**Dyp-type peroxidase C-terminal domain-containing protein (PA2765) in Pseudomonas aeruginosa**

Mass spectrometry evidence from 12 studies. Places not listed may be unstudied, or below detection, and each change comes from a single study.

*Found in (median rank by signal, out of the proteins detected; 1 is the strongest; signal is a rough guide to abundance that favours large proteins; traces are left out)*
cultured cells; no. 660 of 3100 (8 studies, middle half 620 to 690)
cultured cells (Pseudomonas aeruginosa with Pseudomonas phage WCHPA-P1); no. 980 of 3400 (1 study)
cultured cells (Pseudomonas aeruginosa with Pseudomonas phage phiKZ); no. 920 of 3000 (2 studies, 640 to 1200)
intracellular in epithelial cells (Pseudomonas aeruginosa with Homo sapiens); no. 1400 of 4200 (1 study)

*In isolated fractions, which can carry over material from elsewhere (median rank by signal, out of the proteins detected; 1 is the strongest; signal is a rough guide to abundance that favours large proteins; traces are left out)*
cultured cells, cell surface; no. 200 of 930 (1 study)
cultured cells, soluble fraction; no. 450 of 2200 (1 study)